Dmel\CG7453 – Uncharacterized protein, Drosophila melanogaster [Q9VWL3]

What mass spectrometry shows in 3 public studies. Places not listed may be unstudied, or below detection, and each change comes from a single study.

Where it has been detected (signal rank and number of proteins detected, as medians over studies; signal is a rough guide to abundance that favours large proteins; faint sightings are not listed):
• testis: no. 3900 of 5700 (1 study)
• prepupa: no. 4800 of 6900 (1 study)

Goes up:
• Lsp2 knockdown vs control — Drosophila melanogaster prepupae — 1.8× (n=6)

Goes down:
• POLγ exonuclease-deficient mtDNA mutator vs tamas wild-type control — fat body of third instar Drosophila melanogaster larvae — 2.1× (n=4)